**LOC103626016 threonine--tRNA ligase in Zea mays**

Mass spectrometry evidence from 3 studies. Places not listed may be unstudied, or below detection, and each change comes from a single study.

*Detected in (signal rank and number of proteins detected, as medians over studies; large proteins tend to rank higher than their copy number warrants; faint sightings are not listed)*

- root  no. 600 of 3100 (2 studies, 530 to 670)
- leaf  no. 990 of 1500 (1 study)

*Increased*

- PEG osmotic stress vs control in tolerant line, in leaves of popcorn maize seedlings of the osmotic-tolerant inbred line 1824-2: 1.6× (n=3)
- PEG osmotic stress vs control in sensitive line, in leaves of popcorn maize seedlings of the osmotic-sensitive inbred line 1877-3: 1.7× (n=3)